== Poc1a (POC1 centriolar protein homolog A) in Mus musculus [Q8JZX3] ==

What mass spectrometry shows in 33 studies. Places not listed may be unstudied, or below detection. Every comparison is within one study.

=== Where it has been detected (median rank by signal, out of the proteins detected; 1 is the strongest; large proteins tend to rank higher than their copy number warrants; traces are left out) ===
- alveolar type 2 cells: #1300 of 3700 (1 study)
- MIN6 cells: #2700 of 8300 (1 study)
- mini-oocytes: #2900 of 6000 (1 study)
- spermatocytes: #3300 of 7000 (1 study)
- full-grown oocytes: #2600 of 4200 (1 study)
- BV-2 cells: #4300 of 8100 (1 study)
- round spermatids: #4000 of 7000 (1 study)
- anterior presomitic mesoderm: #4400 of 7800 (1 study)
- lung: #3700 of 5700 (3 studies, 2400 to 6200)
- IMG microglial cells: #4500 of 8100 (1 study)
- blood progenitor cells: #4600 of 8300 (1 study)
- embryonic stem cells: #3800 of 5600 (1 study)
- spermatogonia: #4400 of 7300 (1 study)
- posterior presomitic mesoderm: #4500 of 7400 (1 study)
- thymus: #4800 of 7900 (2 studies, 4700 to 5000)
- T cells: #4900 of 7400 (1 study)
- CD4+ T cells: #4900 of 7100 (3 studies, 4100 to 5200)
- somites: #5100 of 7500 (1 study)
- testis: #5800 of 8600 (3 studies, 5400 to 7000)

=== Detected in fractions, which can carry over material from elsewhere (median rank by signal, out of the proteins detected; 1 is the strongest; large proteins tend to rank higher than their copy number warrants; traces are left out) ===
- leptotene/zygotene spermatocytes, chromatin: #330 of 1700 (1 study)
- embryonic stem cells, chromatin: #2100 of 7900 (1 study)

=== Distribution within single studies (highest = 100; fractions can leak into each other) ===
- fractions of neural stem cells: nucleus 100, cytosol 68, whole 50

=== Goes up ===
- Myc knockout vs control — splenic follicular B cells from mice, sorted and activated in culture with anti-IgM and IL-4 for 24 h — 1.6-fold (n=3)
- anti-IgM (40 h) vs naive — B cells purified from lymph nodes of adult C57BL/6 mice — 2.3-fold (n=3)
- anti-IgM + anti-CD40 (40 h) vs naive — B cells purified from lymph nodes of adult C57BL/6 mice — 2.6-fold (n=3)
- CD3/CD28 stimulation for 48 h vs not stimulated, Foxk1 knockout — CD8+ T cells from wild-type mice — 2.2-fold (n=4)
- 72 h vs 0 h — mouse embryonic stem cell-derived gastruloids — 1.9-fold (n=3)
- 96 h vs 0 h — mouse embryonic stem cell-derived gastruloids — 1.6-fold (n=3)
- 120 h vs 0 h — mouse embryonic stem cell-derived gastruloids — 1.7-fold (n=3)
- wild-type Citrobacter rodentium infection vs uninfected — intestinal epithelial cells isolated from the colon of mice — 1.3-fold (n=2)

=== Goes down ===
- TLR9 ligand added vs none, in wild-type B cells stimulated with anti-IgM and anti-CD40 — splenic CD23+ B cells from mice, purified and stimulated in vitro — 1.4-fold (n=4)
- TLR9 ligand added vs none, in Rock1 knockout B cells stimulated with anti-IgM and anti-CD40 — splenic CD23+ B cells from mice, purified and stimulated in vitro — 1.4-fold (n=4)
- Compound 27 Elovl1 inhibitor (7 days) vs vehicle — membrane fraction of bone marrow cells from INR leukemic mice co-cultured with bone marrow endothelial cells — 1.8-fold (n=3)
- 4 weeks vs 1 week of age — spleen of C57BL/6J mice — 2-fold (n=10)

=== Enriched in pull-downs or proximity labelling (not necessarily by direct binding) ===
- HA-IKZF1 wild-type pull-down vs control cells pull-down — anti-HA pull-downs from mouse B3 pre-B cells — 11-fold (n=3)

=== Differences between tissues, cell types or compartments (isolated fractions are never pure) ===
- nucleus vs whole cell input — mouse neural stem cells — 2-fold higher (n=4)
- outer nuclear layer vs photoreceptor segments, in control mice — Mus musculus — 4.5-fold lower (n=6)